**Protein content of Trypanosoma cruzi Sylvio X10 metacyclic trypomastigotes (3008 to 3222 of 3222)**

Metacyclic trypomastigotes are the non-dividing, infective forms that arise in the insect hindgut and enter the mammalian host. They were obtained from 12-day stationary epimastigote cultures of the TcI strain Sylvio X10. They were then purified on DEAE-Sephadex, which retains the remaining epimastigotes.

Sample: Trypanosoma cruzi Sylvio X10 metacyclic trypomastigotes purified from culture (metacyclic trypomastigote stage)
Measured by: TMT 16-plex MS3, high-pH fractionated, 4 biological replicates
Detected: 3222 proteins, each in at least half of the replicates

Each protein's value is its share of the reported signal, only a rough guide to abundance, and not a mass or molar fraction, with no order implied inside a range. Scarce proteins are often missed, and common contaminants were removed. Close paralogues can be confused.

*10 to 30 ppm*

| Gene name | Protein id | Name |
| --- | --- | --- |
| A0A024A3P0 | A0A024A3P0 | Putative RNA binding protein |
| C3747_10g482 | A0A2V2XEQ5 | Uncharacterized protein |
| C3747_115g193 | A0A2V2WEY7 | HECT domain-containing protein |
| C3747_135g34 | A0A2V2W9B4 | Uncharacterized protein |
| C3747_14g78 | A0A2V2XBE7 | Mitochondrial RNA binding protein |
| C3747_159g77 | A0A2V2W6N5 | Opioid growth factor receptor (OGFr) conserved domain-containing protein |
| C3747_193g31 | A0A2V2W0B9 | Ubiquitin-fold modifier-conjugating enzyme 1 |
| C3747_193g57 | A0A2V2W2L7 | Solanesyl-diphosphate synthase |
| C3747_212g40 | A0A2V2VU56 | DNA-directed RNA polymerase |
| C3747_228g17 | A0A2V2VQ53 | Large ribosomal subunit protein eL34 |
| C3747_228g33 | A0A2V2VW78 | Plasma membrane ATPase |
| C3747_22g252 | A0A2V2X763 | Translation initiation factor IF-2, mitochondrial |
| C3747_247g16 | A0A2V2VLW9 | DRBM domain-containing protein |
| C3747_252g24 | A0A2V2VKX2 | Uncharacterized protein |
| C3747_26g205 | A0A2V2XB70 | Uncharacterized protein |
| C3747_32g141 | A0A2V2X287 | Putative glycerate kinase |
| C3747_32g165 | A0A2V2X2B1 | PSI domain-containing protein |
| C3747_41g116 | A0A2V2WZ50 | Putative ubiquitin hydrolase |
| C3747_47g47 | A0A2V2WXD0 | Present in the outer mitochondrial membrane proteome 25 |
| C3747_488g5 | A0A2V2UVK8 | Uncharacterized protein |
| C3747_50g161 | A0A2V2X1J4 | FAM91 N-terminal domain-containing protein |
| C3747_57g66 | A0A2V2WV26 | Putative Mitochondrial ribosomal protein S18 |
| C3747_66g82 | A0A2V2WSU4 | Uncharacterized protein |
| C3747_742g32c | A0A2V2UQ63 | Putative monothiol glutaredoxin |
| C3747_788g8 | A0A2V2UIS2 | Putative heat shock protein 70 (Hsp70) |
| C3747_7g136 | A0A2V2XI21 | Zinc-finger of a C2HC-type |
| C3747_96g14 | A0A2V2WGY3 | Uncharacterized protein |
| C4B63_102g56 | A0A2V2UQ61 | Uncharacterized protein |
| C4B63_104g57 | A0A2V2USH2 | Hexosyltransferase |
| C4B63_104g83 | A0A2V2UVX5 | Putative adrenodoxin |
| C4B63_118g20 | A0A2V2UR40 | Putative retrotransposon hot spot (RHS) protein |
| C4B63_12g297 | A0A2V2VPQ5 | SURP motif domain-containing protein |
| C4B63_12g318 | A0A2V2VQ14 | BSD domain-containing protein |
| C4B63_132g12 | A0A2V2UPY9 | Putative trans-sialidase, Group V |
| C4B63_13g120 | A0A2V2VP98 | Uncharacterized protein |
| C4B63_14g3 | A0A2V2VPL2 | Putative hexose transporter |
| C4B63_14g92 | A0A2V2VNM6 | Saposin B-type domain-containing protein |
| C4B63_159g4 | A0A2V2UMN5 | Putative trans-sialidase, Group II |
| C4B63_16g9 | A0A2V2VM24 | Uncharacterized protein |
| C4B63_17g195 | A0A2V2VLP9 | Putative cop-coated vesicle membrane protein p24 |
| C4B63_17g95 | A0A2V2VMM9 | Vacuolar protein sorting-associated protein 29 |
| C4B63_184g38 | A0A2V2US07 | RNA polymerase II-associated protein 3 |
| C4B63_187g2 | A0A2V2UPG8 | RRM domain-containing protein |
| C4B63_18g312 | A0A2V2VQN5 | SET domain-containing protein |
| C4B63_19g22 | A0A2V2VL93 | WW domain-containing protein |
| C4B63_19g83 | A0A2V2VJJ8 | Regulatory-associated protein of TOR1 |
| C4B63_1g665 | A0A2V2W4Y2 | Mucin-associated surface protein (MASP) |
| C4B63_21g282 | A0A2V2VHA2 | Mitogen-activated protein kinase |
| C4B63_250g25 | A0A2V2UM44 | Putative retrotransposon hot spot (RHS) protein |
| C4B63_26g317 | A0A2V2VDQ8 | Threonyl/alanyl tRNA synthetase SAD domain-containing protein |
| C4B63_28g171 | A0A2V2VF79 | Putative RNA-binding protein 38 |
| C4B63_28g179 | A0A2V2VCJ8 | C2H2-type domain-containing protein |
| C4B63_28g68 | A0A2V2VFP6 | Putative actin 3 |
| C4B63_28g99 | A0A2V2VBY0 | Transmembrane protein |
| C4B63_293g3 | A0A2V2UIC3 | Uncharacterized protein |
| C4B63_2g152 | A0A2V2W2H3 | Chromosome passenger complex (CPC) protein INCENP N terminal |
| C4B63_2g346 | A0A2V2W226 | Uncharacterized protein |
| C4B63_2g536 | A0A2V2W5K4 | Putative diacylglycerol acyltransferase |
| C4B63_31g119 | A0A2V2VAH2 | Putative trans-sialidase, Group II |
| C4B63_32g260 | A0A2V2VA75 | B30.2/SPRY domain-containing protein |
| C4B63_34g316 | A0A2V2V9I4 | SRP9 domain-containing protein |
| C4B63_34g366 | A0A2V2V912 | Uncharacterized protein |
| C4B63_356g4 | A0A2V2UI75 | Hexosyltransferase |
| C4B63_39g340 | A0A2V2V9H2 | Putative replication factor C, subunit 4 |
| C4B63_40g112 | A0A2V2V6A7 | Uncharacterized protein |
| C4B63_40g52 | A0A2V2V6U9 | Tetratricopeptide SHNi-TPR domain-containing protein |
| C4B63_40g99 | A0A2V2V6X8 | Conserved oligomeric Golgi complex subunit 2 |
| C4B63_41g81 | A0A2V2V674 | DUF866 domain-containing protein |
| C4B63_42g179 | A0A2V2V526 | Ribosome biogenesis regulatory protein |
| C4B63_42g200 | A0A2V2V4Z3 | Putative bystin |
| C4B63_43g863c | A0A2V2V5D1 | BolA-like protein |
| C4B63_44g192 | A0A2V2V6W5 | Putative mitochondrial RNA binding protein |
| C4B63_45g1143c | A0A2V2V3Y8 | Succinate dehydrogenase assembly factor 4, mitochondrial |
| C4B63_48g103 | A0A2V2V2I6 | CCAAT-binding factor domain-containing protein |
| C4B63_4g118 | A0A2V2VYY7 | Hsp70 protein |
| C4B63_4g1393c | A0A2V2W1J2 | U1-type domain-containing protein |
| C4B63_4g3069c | A0A2V2VY90 | Cytochrome c oxidase assembly protein COX19 |
| C4B63_4g354 | A0A2V2VYT6 | Putative synaptotagmin |
| C4B63_4g419 | A0A2V2VYT9 | Guanine nucleotide-binding protein-like 3 N-terminal domain-containing protein |
| C4B63_4g513 | A0A2V2VYB0 | Target of rapamycin complex subunit LST8 |
| C4B63_52g133 | A0A2V2V0U6 | Putative kinesin-like protein |
| C4B63_54g80 | A0A2V2V118 | Uncharacterized protein |
| C4B63_55g166 | A0A2V2V2W3 | Putative endoplasmic reticulum oxidoreductin |
| C4B63_55g91 | A0A2V2UZX1 | WW domain-containing protein |
| C4B63_5g307 | A0A2V2VXJ2 | Putative trans-sialidase, Group V |
| C4B63_605g4 | A0A2V2UFN8 | Putative retrotransposon hot spot (RHS) protein |
| C4B63_63g15 | A0A2V2UXX4 | Ribosomal protein L1p/L10e family |
| C4B63_63g58 | A0A2V2UXQ2 | NUC153 domain-containing protein |
| C4B63_63g99 | A0A2V2UY44 | Putative legume-like lectin |
| C4B63_6g489 | A0A2V2VYT2 | Sas10 C-terminal domain-containing protein |
| C4B63_6g573 | A0A2V2VVW0 | Leucine zipper transcription factor-like protein 1 |
| C4B63_75g99 | A0A2V2UZY0 | Putative retrotransposon hot spot (RHS) protein |
| C4B63_79g1 | A0A2V2UVW7 | Putative R27-2 protein |
| C4B63_81g40 | A0A2V2UVK3 | RNA helicase |
| C4B63_84g81 | A0A2V2UTW4 | Putative Archaic translocase of outer membrane 11 kDa subunit |
| C4B63_8g500 | A0A2V2VTG7 | sphingosine kinase |
| C4B63_8g557 | A0A2V2VTI7 | Uncharacterized protein |
| C4B63_92g106 | A0A2V2USV6 | Phosphatidylinositol-4-phosphate 5-kinase-like protein |
| C4B63_94g51 | A0A2V2UW20 | Srp40 C-terminal domain-containing protein |
| C4B63_9g323 | A0A2V2VW31 | Uncharacterized protein |
| ECC02_000638 | A0A7J6YH86 | Transmembrane protein, conserved |
| ECC02_001507 | A0A7J6YFA7 | Ubiquitin-like domain-containing protein |
| ECC02_001948 | A0A7J6YEH9 | WW domain-containing protein |
| ECC02_002331 | A0A7J6YEH8 | EF-hand domain-containing protein |
| ECC02_002542 | A0A7J6YD06 | Retrotransposon hot spot (RHS) protein |
| ECC02_005042 | A0A7J6Y637 | Elongation of fatty acids protein |
| ECC02_005092 | A0A7J6Y600 | Vacuolar protein 14 C-terminal Fig4-binding domain-containing protein |
| ECC02_005150 | A0A7J6Y4U4 | Basal body protein |
| ECC02_008192 | A0A7J6XWQ7 | Uncharacterized protein |
| ECC02_008200 | A0A7J6XXB1 | Non-specific serine/threonine protein kinase |
| ECC02_008707 | A0A7J6XV96 | Basal body protein |
| ECC02_013473 | A0A7J6XIE0 | Histidine kinase DNA gyrase B HSP90 like ATPase |
| KAP3 | D1LWU5 | Kinetoplast DNA-associated protein 3 |
| MOQ_000029 | K2NPG5 | Uncharacterized protein |
| MOQ_005116 | K2M7Q7 | RING-type E3 ubiquitin transferase (cysteine targeting) |
| MOQ_006436 | K2MVM4 | Trichohyalin |
| MOQ_007141 | K2MPW3 | Regulator of chromosome condensation 1-like protein |
| MOQ_007223 | K2MTK4 | Methylthioribose-1-phosphate isomerase |
| MOQ_007276 | K2NJ72 | Septum formation inhibitor, Maf-like protein, putative |
| MOQ_009391 | K2LVZ1 | Cysteine proteinase, putative |
| PZFP1 | O77233 | Poly-zinc finger protein 1 |
| Tc00.1047053504045.120 | Q4D9S4 | Mitochondrial RNA binding complex 1 subunit |
| Tc00.1047053504153.360 | Q4E2P8 | Succinyl-CoA:3-ketoacid-coenzyme A transferase |
| Tc00.1047053506337.10 | Q4DKY7 | Vacuolar protein sorting-associated protein-like, putative |
| Tc00.1047053506945.200 | Q4DX80 | Mago nashi-like protein, putative |
| Tc00.1047053506989.190 | Q4DW89 | Lipophosphoglycan biosynthetic protein, putative |
| Tc00.1047053507023.280 | Q4DZ57 | Adenylate kinase isoenzyme 6 homolog |
| Tc00.1047053507035.120 | Q4DNL4 | Uncharacterized protein |
| Tc00.1047053507057.30 | Q4CWZ1 | Arginine N-methyltransferase, type I |
| Tc00.1047053507129.10 | Q4CV94 | Actin 2, putative |
| Tc00.1047053507143.10 | Q4DD27 | Signal peptidase complex subunit 3 |
| Tc00.1047053507213.40 | Q4CZ65 | Trans-sialidase, putative |
| Tc00.1047053507513.80 | Q4D915 | ISWI complex protein |
| Tc00.1047053507517.50 | Q4D8U0 | Uncharacterized protein |
| Tc00.1047053507521.30 | Q4DND4 | Multifunctional methyltransferase subunit TRM112 |
| Tc00.1047053507771.50 | Q4DCL8 | Glycerolphosphate mutase, putative |
| Tc00.1047053507949.50 | Q4DS13 | Uncharacterized protein |
| Tc00.1047053508567.49 | Q4D8F9 | Uncharacterized protein |
| Tc00.1047053508625.150 | Q4DBR1 | L-ribulokinase, putative |
| Tc00.1047053508811.30 | Q4D808 | Uncharacterized protein |
| Tc00.1047053508815.140 | Q4DMJ0 | Protein transport protein sec13, putative |
| Tc00.1047053508879.10 | Q4DXF5 | C3H1-type domain-containing protein |
| Tc00.1047053509023.190 | Q4DRM7 | Uncharacterized protein |
| Tc00.1047053509033.80 | Q4D9F7 | Chromatin target of PRMT1 protein C-terminal domain-containing protein |
| Tc00.1047053509573.40 | Q4CUF1 | RanBP2-type domain-containing protein |
| Tc00.1047053509911.90 | Q4DFP8 | Peptidase, putative |
| Tc00.1047053510329.90 | Q4E3K4 | C-8 sterol isomerase, putative |
| Tc00.1047053510445.61 | Q4CSC3 | Rhodanese domain-containing protein |
| Tc00.1047053510525.20 | Q4D6W7 | Large ribosomal subunit protein uL22c |
| Tc00.1047053510635.50 | Q4D230 | Zinc-binding phosphatase, putative |
| Tc00.1047053511033.29 | Q4CS68 | Uncharacterized protein |
| Tc00.1047053511239.10 | Q4DJ44 | Uncharacterized protein |
| Tc00.1047053511807.60 | Q4E1D9 | Uncharacterized protein |
| Tc00.1047053511815.50 | Q4DJA0 | C3H1-type domain-containing protein |
| TCDM_00053 | V5BCR5 | Uncharacterized protein |
| TCDM_00071 | V5C2Q3 | Uncharacterized protein |
| TCDM_00165 | V5BY33 | Peroxin 19 |
| TCDM_00198 | V5BD01 | 1-alkyl-2-acetylglycerophosphocholine esterase |
| TCDM_00709 | V5BBE3 | Unspecified product |
| TCDM_00895 | V5BRC4 | Cap-specific mRNA (nucleoside-2'-O-)-methyltransferase |
| TCDM_01226 | V5BQK1 | SET domain-containing protein |
| TCDM_01573 | V5BTS8 | Golgi reassembly stacking protein |
| TCDM_01744 | V5BNU6 | RRM domain-containing protein |
| TCDM_02171 | V5BX74 | Uncharacterized protein |
| TCDM_02172 | V5BMW7 | Replication factor C |
| TCDM_02298 | V5B709 | Phytoene synthase |
| TCDM_02333 | V5B6F9 | Uncharacterized protein |
| TCDM_02834 | V5B5D7 | hydroxyacylglutathione hydrolase |
| TCDM_02993 | V5B4U9 | C3H1-type domain-containing protein |
| TCDM_03061 | V5BPN5 | COX assembly mitochondrial protein |
| TCDM_03177 | V5BU29 | Aldehyde dehydrogenase |
| TCDM_03646 | V5BSS9 | Vacuolar ATP synthase subunit d |
| TCDM_04138 | V5DII0 | Uncharacterized protein |
| TCDM_05228 | V5AZ98 | Uncharacterized protein |
| TCDM_05753 | V5BI42 | AAA ATPase |
| TCDM_05870 | V5BHW6 | Plus3 domain-containing protein |
| TCDM_06518 | V5AWI3 | CCHC-type domain-containing protein |
| TCDM_06623 | V5AWB7 | Flap endonuclease 1 |
| TCDM_06750 | V5DC50 | Phosphatidylserine synthase |
| TCDM_06835 | V5BK82 | Uncharacterized protein |
| TCDM_07072 | V5AVD9 | tRNA 4-demethylwyosine synthase (AdoMet-dependent) |
| TCDM_07348 | V5BA52 | PRP1 splicing factor N-terminal domain-containing protein |
| TCDM_07522 | V5AUA2 | C2H2-type domain-containing protein |
| TCDM_07527 | V5BEB5 | Cytochrome b5 heme-binding domain-containing protein |
| TCDM_07957 | V5BDH6 | U3 small nucleolar RNA-associated protein 6 |
| TCDM_08533 | V5BC36 | Present in the outer mitochondrial membrane proteome 22 |
| TCDM_08564 | V5BC20 | Uncharacterized protein |
| TCDM_08842 | V5BG02 | Calpain cysteine peptidase |
| TCDM_09354 | V5BEQ8 | DNA-directed RNA polymerase III subunit RPC3 |
| TCDM_09573 | V5APN8 | Golgin-84 |
| TCDM_09593 | V5D5H5 | Trans-sialidase |
| TCDM_09858 | V5B8U8 | Mitogen-activated protein kinase |
| TCDM_10179 | V5D3Z5 | Trans-sialidase |
| TCDM_10373 | V5B7K2 | Chromosome partition protein Smc |
| TCDM_10376 | V5B320 | Uncharacterized protein |
| TCDM_13869 | V5DJ79 | MIF4G domain-containing protein |
| TCDM_13904 | V5BR05 | Uncharacterized protein |
| TCDM_14413 | V5BWL6 | PA domain-containing protein |

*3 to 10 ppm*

| Symbol | Protein id | Description |
| --- | --- | --- |
| C3747_18g223 | A0A2V2XC83 | Putative RNA-binding protein 29 |
| C3747_21g175 | A0A2V2X7T2 | Uncharacterized protein |
| C3747_51g242 | A0A2V2WVD8 | Uncharacterized protein |
| C4B63_12g158 | A0A2V2VQ22 | Nodulin-like domain-containing protein |
| C4B63_12g196 | A0A2V2VQS0 | Uncharacterized protein |
| C4B63_12g388 | A0A2V2VSD2 | Uncharacterized protein |
| C4B63_148g34 | A0A2V2UMX5 | Putative pumilio/PUF RNA binding protein 7 |
| C4B63_20g45 | A0A2V2VKB0 | Chromatin target of PRMT1 protein C-terminal domain-containing protein |
| C4B63_214g13 | A0A2V2UKM6 | Putative UDP-Gal or UDP-GlcNAc-dependent glycosyltransferase |
| C4B63_21g53 | A0A2V2VGQ1 | Putative RNA-binding protein |
| C4B63_293g10 | A0A2V2UID2 | Protein MAK16 homolog |
| C4B63_2g70 | A0A2V2W148 | Uncharacterized protein |
| C4B63_319g2 | A0A2V2UGV0 | Uncharacterized protein |
| C4B63_76g32 | A0A2V2UW88 | Putative guide RNA associated protein, GAP2 |
| C4B63_7g98 | A0A2V2VXU6 | non-specific serine/threonine protein kinase |
| MOQ_002083 | K2P9E5 | Uncharacterized protein |
| TCDM_04573 | V5BQC3 | Uncharacterized protein |